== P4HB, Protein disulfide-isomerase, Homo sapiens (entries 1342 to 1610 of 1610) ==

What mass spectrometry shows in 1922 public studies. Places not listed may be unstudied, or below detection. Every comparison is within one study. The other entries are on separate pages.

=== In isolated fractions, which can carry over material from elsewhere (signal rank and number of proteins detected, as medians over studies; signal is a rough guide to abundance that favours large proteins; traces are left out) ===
COLO 205 cells, extracellular vesicles; no. 500 of 2100 (1 study)
brain, sarkosyl-insoluble fraction; no. 550 of 2500 (1 study)
Huh7 cells, nucleus; no. 780 of 4200 (1 study)
KE-37 cells, centrosomes; no. 660 of 3000 (1 study)
foreskin fibroblasts, nucleus; no. 830 of 4500 (1 study)
U2OS cells, microtubule-enriched residue; no. 680 of 2800 (1 study)
MDA-MB-231 cells, nucleus; no. 890 of 4600 (1 study)
HEK293 cells, polysome fractions 9-10; no. 760 of 2900 (1 study)
Man-13 embryonic stem cells, culture medium; no. 680 of 2300 (1 study)
HEK293 cells, Sarkosyl-soluble fraction; no. 840 of 3300 (1 study)
HEK293F cells, nucleus; no. 1100 of 5100 (1 study)

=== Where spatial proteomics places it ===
endoplasmic reticulum; U2OS cells, Flp-In 293 cells, MRC-5 cells, fibroblasts, HFFF2 cells, liver, HEK293 cells, SGBS adipocytes, THP-1 cells, CFBE41o- cells, A549 cells

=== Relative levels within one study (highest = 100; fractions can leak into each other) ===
SK-BR-3 cells 100, HCC1569 cells 74, HCC70 cells 60, MCF7 cells 60, down to HCC1937 cells 49
MDA-MB-157 cells 100, T47D cells 81, MCF7 cells 71, HCC1419 cells 70, down to BT-20 cells 50
HCC2157 cells 100, SUM185PE cells 97, MDA-MB-453 cells 83, MDA-MB-231 cells 76, down to HCC1599 cells 53
hepatocytes 100, hepatic stellate cells 38, Kupffer cells 37, liver sinusoidal endothelial cells 18
foreskin fibroblasts 100, embryoid bodies 37, induced pluripotent stem cells 30
HT-29 cells 100, induced pluripotent stem cells 39, RKO cells 33
foreskin fibroblasts 100, embryoid bodies 36, embryonic stem cells 35
foreskin fibroblasts 100, embryoid bodies 53, embryonic stem cells 41
Caki-2 cells 100, A-498 cells 83, Caki-1 cells 56, ECRF24 cells 50, down to ACHN cells 45
Mono-Mac-6 cells 100, HL-60 cells 90, MM6 cells 71, PL-21 cells 65, down to RS4;11 cells 7
SK-MEL-3 cells 100, RPMI-7951 cells 48, G-361 cells 40, SH-4 cells 34, down to A375 cells 22
BE-13 cells 100, TANOUE cells 49, Kasumi-10 cells 43, SEM cells 33, down to COG-LL-355h cells 7
SU.86.86 cells 100, TT cells 73, COR-L24 cells 49, KYSE-270 cells 45
foreskin fibroblasts 100, 2102Ep cells 40, embryonic stem cells 31
iPSC-derived endothelial cells 100, HUVEC 69, induced pluripotent stem cells 30
SK-N-AS cells 100, CAL-33 cells 49, HEK293T cells 36, Jurkat cells 34
adipocytes 100, stromal vascular fraction 49, white adipose tissue 48
HCT116 cells 100, RPE1 cells 69, U2OS cells 69, HEK293T cells 34
SNU-387 cells 100, PLC/PRF/5 cells 90, Huh7 cells 75, Hep3B cells 58, down to PH5CH hepatocytes 15
MCF7 cells 100, LPS141 cells 77, A431 cells 76, NCI-H2030 cells 68, down to Jurkat cells 34
cancer-associated fibroblasts culture medium 100, colorectal cancer cell lines culture medium 91, lung cancer cell lines culture medium 70, pancreatic cancer cell lines culture medium 44
SW1990 cells 100, HPAC cells 38, Panc 10.05 cells 34, PANC-1 cells 24, down to AsPC-1 cells 23
SNU-387 cells 100, PLC/PRF/5 cells 91, Huh7 cells 76, Hep3B cells 59, down to PH5CH cells 15
NCI-H1437 cells culture medium 100, NCI-H1975 cells culture medium 30, NCI-H23 cells culture medium 21
fractions of blood plasma: extracellular vesicles 100, depleted of abundant proteins 17
pancreatic stellate cells 100, PANC-1 and stellate cell co-culture 51, PANC-1 cells 41
pancreatic stellate cells 100, PANC-1 and stellate cell co-culture 57, PANC-1 cells 44
CaOV3 cells 100, SK-OV-3 cells 41, OVSAHO cells 41, JHOC-5 cells 33, down to A2780 cells 17
bone marrow reticulocytes 100, reticulocytes 41, red blood cells 38
gastric tumor tissue 100, gastric tumor stroma 65, gastric tumor tissue immune cells 42
fractions of neural stem cells: cytosol 100, whole 96, nucleus 42
NOMO-1 cells 100, MOLM-16 cells 28, K562 cells 17
fractions of HEK293T cells: REEP5-positive ER membrane vesicles 100, microsomes 13, whole 5
fractions of HEK293T cells: SEC61b-positive ER membrane vesicles 100, microsomes 17, whole 7
fractions of aorta: anion exchange early peak 100, anion exchange late peak 6, whole extract 6
fractions of aorta: whole extract 100, anion exchange late peak 48, heparin cation exchange peak 3
fractions of MDA-MB-231 cells: large extracellular vesicles 100, motile vesicles 90, blebbisomes 38, small extracellular vesicles 2

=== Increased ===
6 Gy irradiation (48 h) vs untreated, in PBRM1 knockout cells — human 1BR3-hTERT immortalized fibroblasts — 1.4x (n=2)
22Rv1 prostate cancer cells vs benign RWPE-1 cells, both in MEM — human 22Rv1 prostate cancer cells vs human RWPE-1 benign prostate epithelial cells — 1.7x (n=3)
vemurafenib (24 h) vs untreated — human A375 melanoma cells — 1.5x (n=3)
CR-1-31-B (10 nM, 36 h) vs DMSO — human A375 melanoma cells — 2x (n=4)
doxycycline-induced EWSR1-FLI1 knockdown vs untreated — human A673 Ewing sarcoma cells with doxycycline-inducible EWSR1-FLI1 shRNA — 2x (n=3)
adrenocortical tumour vs normal adrenal tissue — adrenal gland tissue from children — 1.6x (n=32)
Crohn's disease affected area vs control — ascending colon biopsies from pediatric patients — 1.5x (n=32)
ulcerative colitis affected area vs control — ascending colon biopsies from pediatric patients — 1.7x (n=30)
EBV infection (7 days) vs uninfected — primary B cells isolated from human peripheral blood and cultured — 1.5x (n=3)
EBV infection (14 days) vs uninfected — primary B cells isolated from human peripheral blood and cultured — 2.5x (n=3)
EBV infection (28 days) vs uninfected — primary B cells isolated from human peripheral blood and cultured — 2.5x (n=3)
24 h after induction vs uninduced, both DMSO vehicle — chromatin fraction of human BLaER1 cells — 1.9x (n=3)
ML-792 (SUMOi) vs DMSO, 24 h after induction — chromatin fraction of human BLaER1 cells — 1.6x (n=3)
ARDS vs healthy control — sorted CD14++CD16- classical blood monocytes of adults — 2.2x (n=4)
bone marrow (immature) reticulocytes vs circulating reticulocytes — human bone marrow reticulocytes vs human circulating reticulocytes isolated from peripheral blood — 2.3x (n=4)
50 µM morphine (24 h) vs untreated — extracellular vesicles released by primary human brain microvascular endothelial cells grown in culture — 1.7x (n=3)
100 µM morphine (24 h) vs untreated — extracellular vesicles released by primary human brain microvascular endothelial cells grown in culture — 1.7x (n=3)
triple-negative breast tumor vs matched adjacent non-tumor tissue — surgically resected breast tissue from patients with triple-negative breast cancer — 1.7x (n=9)
20 µM E2 vs untreated — human BT474 breast cancer cells — 1.7x (n=4)
96 h after BCR stimulation vs before stimulation — primary chronic lymphocytic leukemia B cells from peripheral blood of patients, cultured ex vivo — 2x (n=6)
differentiated cells vs stem cells — differentiated epithelial cells of human colon organoids grown in vitro vs stem cells of human colon organoids grown in vitro — 2.1x (n=3)
Torin plus ATR inhibitor vs Torin alone — cultured human cells (FamC set) — 1.4x (n=4)
STM METTL3 inhibitor vs DMSO — cultured human cells — 1.7x (n=4)
3D bioreactor vs 2D plate culture, exomeres — conditioned medium of human DiFi colorectal cancer cells — 3.3x (n=3)
3D bioreactor vs 2D plate culture, supermeres — conditioned medium of human DiFi colorectal cancer cells — 2.7x (n=3)
Barrett's esophagus vs normal esophagus — esophageal biopsies from humans — 1.5x (n=5)
doxycycline-induced EWSR1-FLI1 knockdown vs untreated — human EW-22 Ewing sarcoma cells with doxycycline-inducible EWSR1-FLI1 shRNA — 1.5x (n=3)
YRDC knockdown vs control knockdown, both in high threonine medium — human GSC456 glioblastoma stem cells — 1.5x (n=4)
USP18 knockout vs wild type, both treated with IFN — human HAP1 cells — 1.6x (n=3)
IFNα2a vs untreated, in USP18 knockout — human HAP1 cells — 1.6x (n=3)
gefitinib-resistant HCC827/GR vs parental HCC827 — human HCC827 lung adenocarcinoma cells — 1.6x (n=3)
E326K GCase overexpression vs empty vector — human Flp-In T-REx HEK293 cells inducibly expressing V5-FLAG-tagged GCase or empty vector — 1.9x (n=2)
L444P GCase overexpression vs empty vector — human Flp-In T-REx HEK293 cells inducibly expressing V5-FLAG-tagged GCase or empty vector — 1.6x (n=2)
GTPBP8 knockout vs wild type — mitochondria isolated from human HEK293 cells — 1.6x (n=3)
chronic heat stress 39 °C for 4 days vs 37 °C, Hsp90α knockout — human HEK293T cells — 1.5x (n=3)
abasic-modified miR-34a vs negative control siRNA — human HEK293T cells — 1.3x (n=5)
day 12 of hepatogenic differentiation vs day 0 undifferentiated — human induced pluripotent stem cells undergoing hepatogenic differentiation — 3.9x (n=4)
day 12 of HC3X differentiation vs day 0 undifferentiated — human induced pluripotent stem cells undergoing hepatogenic differentiation — 5.8x (n=4)
day 20 of HC3X differentiation vs day 0 undifferentiated — human induced pluripotent stem cells undergoing hepatogenic differentiation — 5.3x (n=4)
vaccinia virus infection (18 h) vs mock — human HFFF-TERT fibroblasts, cell-surface glycoprotein enrichment — 2.2x (n=2)
venetoclax-azacitidine resistant subline vs parental — human HL-60 acute myeloid leukemia cells — 1.8x (n=4)
ionizing radiation-induced senescence vs proliferating cells — human hTERT RPE-1 retinal pigment epithelial cells — 1.8x (n=4)
induced hepatocytes vs iPSCs, both control — induced hepatocytes differentiated from human iPSCs in culture vs human induced pluripotent stem cells — 3.6x (n=5)
FAM134A/B/C, TEX264 and CCPG1 quintuple knockout vs wild type — day-12 induced neurons derived from human H9 embryonic stem cells — 1.3x (n=3)
ATG12 knockout vs wild type — human H9 embryonic stem cell-derived induced neurons at day 20 of differentiation — 1.5x (n=4)
penta ER-phagy receptor knockout vs wild type — human H9 embryonic stem cell-derived induced neurons at day 20 of differentiation — 1.3x (n=4)
lesional vs non-lesional skin of psoriasis patients — laser-microdissected inner epidermis (excluding stratum corneum) of human skin biopsies — 1.5x (n=8)
Crohn's disease vs healthy control — intestinal biopsies (ileum or colon) from newly diagnosed, treatment-naive patients and healthy controls — 1.8x (n=67)
JC polyomavirus infection (day 21) vs mock infection — small extracellular vesicles from the supernatant of human iPSC-derived astrocytes — 1.8x (n=4)
JC polyomavirus infection (day 28) vs mock infection — small extracellular vesicles from the supernatant of human iPSC-derived astrocytes — 1.9x (n=4)
pro-fibrotic conditions (no bFGF, higher seeding density) vs control (bFGF) — decellularized extracellular matrix deposited by iPSC-derived cardiac fibroblasts — 2.9x (n=3)
iPSC-derived endothelial cells (day 21) vs undifferentiated iPSCs — human iPSC-derived endothelial cells vs human induced pluripotent stem cells — 3.5x (n=3)
day 17 of differentiation vs day 0 — human induced pluripotent stem cells differentiated into keratinocytes in culture — 2.7x (n=5)
day 4 of differentiation vs day 0 iPSCs — human Ff-I01 iPSCs differentiated into hepatocyte-like cells in 2D culture — 2.2x (n=2)
day 7 of differentiation vs day 0 iPSCs — human Ff-I01 iPSCs differentiated into hepatocyte-like cells in 2D culture — 2.8x (n=3)
day 9 of differentiation vs day 0 iPSCs — human Ff-I01 iPSCs differentiated into hepatocyte-like cells in 2D culture — 2.5x (n=3)
day 11 of differentiation vs day 0 iPSCs — human Ff-I01 iPSCs differentiated into hepatocyte-like cells in 2D culture — 3.8x (n=3); this study has 3 more such comparisons
apical-out suspension culture vs Matrigel culture, both in differentiation medium for 6 days — human jejunal enteroids derived from adult stem cells — 1.9x (n=4)
LIN28A overexpression vs empty vector — human K562 cells stably transduced with a lentiviral vector — 1.3x (n=3)
differentiation day 4 (96 h) vs proliferating myoblasts (day -1) — immortalized human KM155C25 skeletal muscle satellite cells — 1.4x (n=3)
hepatocellular carcinoma vs intrahepatic cholangiocarcinoma on normal liver — fresh-frozen tumour tissue from patients with liver or bile duct cancers — 3.5x (n=6)
LNCaP prostate cancer cells vs benign RWPE-1 cells, both in MEM — human LNCaP prostate cancer cells vs human RWPE-1 benign prostate epithelial cells — 1.6x (n=3)
10 nM R1881 vs ethanol vehicle — human LNCaP cells grown in charcoal-stripped serum medium — 2x (n=3)
lung adenocarcinoma vs matched adjacent normal lung — surgically resected lung tissue from lung adenocarcinoma patients — 2.3x (n=22)
fibrotic honeycomb airways vs fibrotic uninvolved airways — airway cells laser-microdissected from human lung tissue sections — 1.7x (n=10)
M1 macrophages vs monocytes — monocyte-derived myeloid cells from healthy human blood donors vs monocytes from healthy human blood donors — 1.6x (n=3)
TGF-β1 (10 days) vs untreated — human MCF10A cells — 2.1x (n=2)
co-culture with neural progenitor cells vs spheroids alone — human MCF-7 breast cancer cells FACS-sorted from 3D spheroids — 1.4x (n=4)
palbociclib (7 days) vs DMSO, in serum-containing medium — human MDA-MB-231 breast cancer cells — 2x (n=2)
palbociclib (7 days) vs DMSO, serum-free medium for the last 24 h — human MDA-MB-231 breast cancer cells — 1.9x (n=3)
palbociclib (7 days) vs DMSO — serum-free culture medium of human MDA-MB-231 breast cancer cells — 2.5x (n=3)
E14 (1 µM, 18 h) vs DMSO — human MM.1S multiple myeloma cells — 1.7x (n=4)
COX4I1 sgRNA vs control sgRNA — mitochondria isolated from human MOLM-13 Cas9-expressing leukemia cells — 1.4x (n=3)
interferon gamma (M1 polarisation) vs M-CSF-only control — surface proteins of human monocyte-derived macrophages differentiated in culture from CD14+ blood monocytes — 1.8x (n=2)
JWJ-01-306 (5 days) vs DMSO — human pancreatic ductal adenocarcinoma cells — 2.5x (n=3)
sotorasib plus JWJ-01-306 vs sotorasib alone (5 days) — human pancreatic ductal adenocarcinoma cells — 1.9x (n=3)
day 59 duct-like organoids vs day 13 pancreatic progenitors — pancreatic cells differentiated in vitro from human embryonic stem cell line HUES8 — 1.4x (n=3)
5 uM brequinar (24 h) vs DMSO — human PaTu-8988T pancreatic cancer cells — 1.4x (n=3)
PC3 prostate cancer cells vs benign RWPE-1 cells, both in MEM — human PC3 prostate cancer cells vs human RWPE-1 benign prostate epithelial cells — 2.9x (n=3)
prostate cancer (all five grades pooled) vs benign prostatic hyperplasia — prostate tissue from men after radical prostatectomy — 1.7x (n=5)
doxycycline-induced EWSR1-FLI1 knockdown vs untreated — human RD-ES Ewing sarcoma cells with doxycycline-inducible EWSR1-FLI1 shRNA — 1.7x (n=3)
blood frozen at -80 °C for 21 days vs fresh, ultracentrifuged vesicles — erythrocyte membrane vesicles from human donor erythrocytes, purified by ultracentrifugation on a citrate cushion — 6.6x (n=3)
palbociclib 6 days vs 2 days — human RPE1 cells arrested in G1 with palbociclib — 1.4x (n=3)
palbociclib alone (enlarged) vs palbociclib plus Torin1 for 6 days — human RPE1 cells arrested in G1 with palbociclib — 1.5x (n=3)
10 µM TBBPA vs DMSO (8 days) — in vitro differentiated human SGBS adipocytes — 2.1x (n=4)
FT671 vs DMSO, undifferentiated — human SH-SY5Y neuroblastoma cells — 1.7x (n=3)
retinoic acid in 10% FBS for 6 days vs undifferentiated — human SH-SY5Y neuroblastoma cells — 1.7x (n=3)
retinoic acid then retinoic acid plus TPA in 10% FBS for 6 days vs undifferentiated — human SH-SY5Y neuroblastoma cells — 1.9x (n=3)
retinoic acid then retinoic acid plus TPA in 3% FBS for 6 days vs undifferentiated — human SH-SY5Y neuroblastoma cells — 1.7x (n=3)
psoriatic lesional skin vs healthy skin — skin biopsies of human volunteers and psoriasis patients — 1.8x (n=5)
lesional vs normally looking skin of psoriasis patients — skin biopsies of human volunteers and psoriasis patients — 2x (n=5)
keloid scar vs adjacent normal skin — normal skin tissue adjacent to keloid scars from patients — 2x (n=6)
7 days after wounding vs 1 day after wounding — full-thickness skin biopsies from leg wounds of healthy older adults — 1.3x (n=14)
FB23-2 (8 µM, 24 h) vs DMSO — patient-derived SU-DIPGXIII diffuse midline glioma cells — 2.4x (n=3)
postoperative leakage vs no leakage, day 1 after surgery — postoperative abdominal drain fluid from patients after pancreatic surgery — 1.5x (n=14)
MVA infection (12 h) vs mock-infected (12 h) — PMA-differentiated human THP-1 macrophages — 1.4x (n=2)
MVA infection with cytosine arabinoside (12 h) vs mock-infected (12 h) — PMA-differentiated human THP-1 macrophages — 1.4x (n=2)
CKD stage 5 vs CKD stage 1 — urine of adult people — 5.2x (n=9)
1 nM R1881 for 28 h vs DMSO — human VCaP prostate cancer cells after 2 days in hormone-deprived medium — 1.8x (n=3)
etoposide-resistant WERI-ETOR vs parental WERI-RB1 — human WERI-RB1 retinoblastoma cells — 1.5x (n=5)

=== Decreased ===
osteogenic induction for 14 days vs growth medium (day 0), control shRNA cells — human ASC/TERT1 adipose-derived mesenchymal stem cells carrying a control shRNA vector — 1.6x (n=3)
wild-type anastellin (30 µM, 24 h) vs untreated — conditioned basal media from primary human coronary artery smooth muscle cells — 2.4x (n=3)
neurons vs neural progenitor cells — cortical neurons differentiated from human induced pluripotent stem cells vs neural progenitor cells differentiated from human induced pluripotent stem cells — 1.6x (n=6)
CHIP knockout vs wild type, both with DMSO — human cultured cell line — 1.6x (n=3)
CHIP knockout vs wild type, both treated with 17-AAG — human cultured cell line — 1.7x (n=3)
Torin vs DMSO — cultured human cells (FamC set) — 1.4x (n=4)
STM METTL3 inhibitor vs DMSO — secreted proteins in conditioned medium of cultured human cells — 1.4x (n=4)
14 days of differentiation (PBS) vs undifferentiated — human neural stem cells differentiated in culture for 14 days vs human neural stem cells in culture — 1.7x (n=3)
30 days of differentiation vs undifferentiated stem cells — human neocortex-derived neuroepithelial stem cell cultures — 3.3x (n=3)
60 days of differentiation vs undifferentiated stem cells — human neocortex-derived neuroepithelial stem cell cultures — 2.5x (n=3)
90 days of differentiation vs undifferentiated stem cells — human neocortex-derived neuroepithelial stem cell cultures — 3.5x (n=3)
120 days of differentiation vs undifferentiated stem cells — human neocortex-derived neuroepithelial stem cell cultures — 2.3x (n=2)
Q-VD-OPh vs DMSO vehicle — normal human epidermal keratinocytes cultured from neonatal foreskin — 1.6x (n=3)
neoplastic parenchyma vs histologically healthy acinar parenchyma — microdissected parenchymal regions of pancreas from pancreatic ductal adenocarcinoma patients — 4.1x (n=9)
STIL vs FOXJ1-negative epithelium — laser-microdissected epithelial cells from human fallopian tube lesions and high-grade serous carcinoma — 1.6x (n=8)
HSV-1 RF (3 h) vs mock — nuclear fraction of primary human foreskin fibroblasts — 1.7x (n=3)
UVA irradiation (24 h) vs unirradiated — human HaCaT keratinocyte cell line — 1.6x (n=5)
V8 protease (24 h) vs vehicle control — culture medium of human HaCaT keratinocytes — 1.9x (n=5)
heat shock followed by recovery vs control — crude chromatin fraction of human HEK293 cells — 1.5x (n=3)
formalin fixation vs fresh-frozen, 120 min heat incubation — human HEK293 cells — 1.5x (n=4)
TSPAN2 overexpression vs CD63 overexpression — extracellular vesicles from human HEK-293T cells — 1.8x (n=3)
TSPAN3 overexpression vs CD63 overexpression — extracellular vesicles from human HEK-293T cells — 1.8x (n=3)
HNF4A DNA-binding domain deletion vs wild type, at day 9 — hepatic progenitor cells (day 9 of differentiation) derived from human embryonic stem cells — 2.6x (n=4)
HNF4A DNA-binding domain deletion vs wild type, at day 16 — immature hepatocytes (day 16 of differentiation) derived from human embryonic stem cells — 2x (n=4)
5 uM alpha-amanitin (24 h) vs DMSO control — secretome (conditioned medium) of human Huh-7 cells — 1.5x (n=2)
Ngn2-induced neurons (18 days) vs hiPSCs — human hiPSC-derived Ngn2-induced neurons vs human hiPSCs — 2.1x (n=2)
day 15 vs day 9 of differentiation — human iPSC-derived NGN2-induced glial-free excitatory neurons (igNeurons) differentiated from iPSCs — 1.6x (n=3)
day 40 neurons vs undifferentiated iPSCs — human iPSC-derived NGN2-induced glial-free excitatory neurons (igNeurons) differentiated from iPSCs — 2.2x (n=3)
iPSC 201B7 vs parental dermal fibroblasts — human induced pluripotent stem cells 201B7 vs human dermal fibroblasts HDF1388 in culture — 3.4x (n=3)
chronic BRAF-inhibitor resistant vs parental, both DMSO-treated — human K029A melanoma cells — 1.8x (n=3)
TGF-β1 (72 h) vs untreated — culture medium of human kidney PDGFRβ+ mesenchymal cells — 1.5x (n=3)
lymphocyte-rich hepatocellular carcinoma vs adjacent normal tissue — formalin-fixed paraffin-embedded liver tissue from patients with hepatocellular carcinoma — 1.5x (n=13)
CL1-5 cell line vs CL1-0 cell line — membrane proteins from human lung adenocarcinoma cell lines — 2.5x (n=3)
fixed for 24 h (1) vs fresh — single human MDA cells — 1.5x (n=19)
CPYPP (10 µM, 24 h) vs untreated — human MDA-MB-435 cells — 1.6x (n=2)
formalin-fixed paraffin-embedded vs fresh frozen preservation — WHO grade I meningioma tumour tissue from patients — 2.1x (n=8)
wild-type COX4I1 cDNA vs empty vector — mitochondria isolated from COX4I1-knockout human MOLM-13 leukemia cells — 1.3x (n=3)
acinar cell carcinoma vs normal — formalin-fixed paraffin-embedded pancreas tissue from people — 5x (n=9)
pancreatoblastoma vs normal — formalin-fixed paraffin-embedded pancreas tissue from people — 9.7x (n=9)
pancreatic ductal adenocarcinoma vs normal — formalin-fixed paraffin-embedded pancreas tissue from people — 7.2x (n=9)
pancreatoblastoma vs acinar cell carcinoma — formalin-fixed paraffin-embedded pancreas tissue from people — 2x (n=10)
PDIA1 knockdown vs scrambled control — human prostate cancer cells — 3.2x (n=5)
castration-resistant VCaP-CR vs hormone-naive VCaP tumours — orthotopic tumours from human VCaP prostate cancer cells grown in the prostate of male nude mice — 1.9x (n=3)
enlarged cells vs contact-inhibited cells, both in palbociclib for 6 days — human RPE1 cells arrested in G1 with palbociclib — 1.6x (n=3)
10 µM TBBPS vs DMSO (4 days) — in vitro differentiated human SGBS adipocytes — 1.9x (n=4)
abrocitinib 4 weeks vs before treatment, lesional skin — skin tape strips from adults with moderate-to-severe atopic dermatitis, abrocitinib arm — 1.9x (n=11)
leiomyosarcoma vs undifferentiated pleomorphic sarcoma — formalin-fixed paraffin-embedded soft tissue sarcoma tumours from patients — 1.9x (n=10)
synovial sarcoma vs undifferentiated pleomorphic sarcoma — formalin-fixed paraffin-embedded soft tissue sarcoma tumours from patients — 2x (n=8)
PMA (24 h) vs untreated — human wild-type THP-1 cells — 1.6x (n=4)
TA shRNA knockdown vs wild type (10 days) — human WaGa Merkel cell carcinoma cells — 1.9x (n=3)

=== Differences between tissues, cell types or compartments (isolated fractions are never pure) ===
embryonal carcinoma cells vs foreskin fibroblasts — Homo sapiens — 2.3x lower (n=3)
adipocyte-fraction EVs vs stromal vascular fraction EVs — Homo sapiens extracellular vesicles — 3.8x higher (n=11)
primary adipocytes vs stromal vascular fraction — Homo sapiens — 1.8x higher (n=7)
anion exchange early peak vs protein extract — guanidine-HCl extracts of thoracic aortic aneurysm tissue from patients — 14x higher (n=3)
anion exchange late peak vs early peak — guanidine-HCl extracts of thoracic aortic aneurysm tissue from patients — 15x lower (n=3)
heparin cation exchange peak vs protein extract — guanidine-HCl extracts of thoracic aortic aneurysm tissue from patients — 32x lower (n=4)
EV-rich SEC fraction vs bulk protein SEC fraction — Homo sapiens ascites — 11x higher (n=12)
blood outgrowth endothelial cells vs umbilical vein endothelial cells, both untreated — Homo sapiens — 2.3x higher (n=3)
density fraction 4 (endo-lysosomal-enriched EVs) vs fraction 1 (plasma membrane-enriched EVs) — extracellular vesicles isolated by density gradient from postmortem brain tissue of individuals with Alzheimer's disease — 1.6x higher (n=8)
density fraction 7 (mitochondria-enriched EVs) vs fraction 4 (endo-lysosomal-enriched EVs) — extracellular vesicles isolated by density gradient from postmortem brain tissue of individuals with Alzheimer's disease — 1.9x higher (n=8)
cancer-associated fibroblasts vs cancer cell lines — Homo sapiens — 2.1x higher (n=3)
P1 subpopulation vs unfractionated bulk sEVs — Homo sapiens cardiac progenitor cells extracellular vesicles — 2.6x lower (n=4)
P1 vs P2 subpopulation — small extracellular vesicles from human cardiac progenitor cell cultures, SEC-separated — 2.1x lower (n=4)
MAIT cells vs non-MAIT CD3+ T cells — FACS-sorted T cell populations from peripheral blood of healthy adult volunteers — 1.5x higher (n=3)
MAIT cells vs non-MAIT CD8+ T cells — FACS-sorted T cell populations from peripheral blood of healthy adult volunteers — 1.8x higher (n=3)
membrane/organelle fraction vs cytosol, resting cells — Homo sapiens CD4+ T cells — 3.7x higher (n=3)
CD8+ T cells vs B cells — Homo sapiens — 1.5x higher (n=4)
isolated cerebral vessels vs bulk cortical tissue — cortical brain tissue of healthy adult humans — 5.2x higher (n=4)
nucleus vs cytoplasm in mock-infected cells — Homo sapiens cultured cells — 4.7x lower (n=4)
cultured fibroblasts vs cultured keratinocytes — Homo sapiens — 3.9x higher (n=5)
exomeres vs extracellular vesicle pellet, 2D culture — conditioned medium of human DiFi colorectal cancer cells — 3.6x higher (n=3)
supermeres vs extracellular vesicle pellet, 2D culture — conditioned medium of human DiFi colorectal cancer cells — 7.1x higher (n=3)
embryonic stem cells vs foreskin fibroblasts — Homo sapiens — 3.2x lower (n=3)
fibroblasts vs embryonic stem cells — Homo sapiens — 4.6x higher (n=3)
fibroblastic foci vs IPF alveoli — laser-capture microdissected formalin-fixed lung tissue from humans — 2.3x higher (n=12)
fibroblasts vs iPSCs — Homo sapiens — 3.4x higher (n=3)
foreskin fibroblasts vs H9 embryonic stem cells — Homo sapiens — 2.8x higher (n=3)
foreskin fibroblasts vs HS980 embryonic stem cells — Homo sapiens — 2.4x higher (n=3)
nuclear vs cytoplasmic fraction, mock-infected — Homo sapiens foreskin fibroblasts — 6.4x lower (n=3)
tumor cell regions vs cancer-associated fibroblast regions — Homo sapiens — 1.5x higher (n=3)
plasma membrane vs crude membrane in HBMEC/ciB cells — Homo sapiens HBMEC/ciB cells — 1.5x lower (n=3)
plasma membrane vs crude membrane in hCMEC/D3 cells — Homo sapiens hCMEC/D3 cells — 1.7x lower (n=3)
immortalized HCMEC/D3 cells vs primary HBMVEC — Homo sapiens — 2.2x lower (n=3)
HCT116 vs HCT15 cells, both with BSA vehicle — Homo sapiens — 1.6x higher (n=6)
nuclear fraction vs cytoplasmic fraction — Homo sapiens HEK293F cells — 7.5x lower (n=4)
microsomes vs cell lysate — human HEK293T cells expressing cleavable epitope-tagged REEP5 — 2.3x higher (n=3)
microsomes vs cell lysate — human HEK293T cells expressing cleavable epitope-tagged SEC61b — 2.3x higher (n=3)
hepatic stellate cells vs hepatocytes — Homo sapiens — 2.5x lower (n=3)
HepG2 cells vs PH5CH hepatocytes — Homo sapiens — 3.7x higher (n=3)
HT-29 cells vs iPSCs — Homo sapiens — 2.6x higher (n=3)
Huh-7 Lunet hepatoma cells vs HEK293 cells — Homo sapiens — 4.7x higher (n=4)
HUVECs vs iPSCs — Homo sapiens — 2.3x higher (n=3)
hiPS cells vs HEK293 cells, both carrying inducible KRAB-dCas9 — Homo sapiens — 1.8x higher (n=3)
100,000 g pellet vs 10,000 g pellet — extracellular vesicles from conditioned medium of human Jurkat cells — 2.1x lower (n=3)
KURAMOCHI vs OVSAHO cells — Homo sapiens — 1.9x lower (n=6)
KURAMOCHI vs NIHOVCAR3 cells — Homo sapiens — 1.6x lower (n=6)
KURAMOCHI vs CAOV3 cells — Homo sapiens — 4.8x lower (n=6)
liver sinusoidal endothelial cells vs hepatocytes — Homo sapiens — 5.5x lower (n=3)
MCF-7 vs HEK293 cells — Homo sapiens — 2.3x higher (n=3)
MoVes vs small EVs — extracellular vesicles from human MDA-MB-231 breast cancer cells — 39x higher (n=3)
monocytes vs CD8+ T cells — Homo sapiens — 5.4x higher (n=4)
extracellular vesicle fraction vs soluble factor fraction — serum-free conditioned medium of human MRC5 lung fibroblasts — 3x lower (n=5)
nucleus vs whole cell input — human neural stem cells — 2.3x lower (n=4)
nucleus vs cytosol — human neural stem cells — 2.4x lower (n=4)
islets vs exocrine tissue, non-pregnant — Homo sapiens — 3.1x lower (n=6)
PC3 vs 22RV1 cells, both vehicle controls in full medium — Homo sapiens — 3.7x higher (n=2)
SCC-25 cells vs HSC-6 cells — Homo sapiens — 1.5x higher (n=3)
small extracellular vesicles vs cell lysate — human SW480 colorectal cancer cells — 65x lower (n=3)
large extracellular vesicles vs cell lysate — human SW480 colorectal cancer cells — 4.3x lower (n=3)
small membrane-bound remnants vs cell lysate — human SW480 colorectal cancer cells — 2.2x lower (n=3)
small extracellular vesicles vs cell lysate — human SW620 colorectal cancer cells — 34x lower (n=3)
large extracellular vesicles vs cell lysate — human SW620 colorectal cancer cells — 4.3x lower (n=3)
extracellular vesicles vs whole cell lysate — Homo sapiens trophectoderm stem cells — 1.7x lower (n=6)
U-937 cells vs Jurkat cells — Homo sapiens — 11x higher (n=3, technical repeats)

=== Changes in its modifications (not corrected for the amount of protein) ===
K308 acetylation (P07237): HDAC3 knockout with catalytically inactive HDAC3 vs wild type — human HAP1 cells — 1.4x higher (n=3)
K326 acetylation (P07237): HDAC3 knockout with catalytically inactive HDAC3 vs wild type — human HAP1 cells — 2.1x higher (n=3)
K409 acetylation (P07237): HDAC3 knockout with catalytically inactive HDAC3 vs wild type — human HAP1 cells — 1.5x higher (n=3)
K65 acetylation (P07237): HDAC3 knockout with catalytically inactive HDAC3 vs wild type — human HAP1 cells — 1.4x higher (n=3)
S88 phosphorylation (P07237): DYRK1A(WT)-SFB overexpression vs parental — human RPE-1 retinal pigment epithelial cells — 1.7x higher (n=4)
S88 phosphorylation (P07237): kinase-dead DYRK1A(K188R)-SFB vs wild-type DYRK1A-SFB overexpression — human RPE-1 retinal pigment epithelial cells — 1.7x lower (n=4)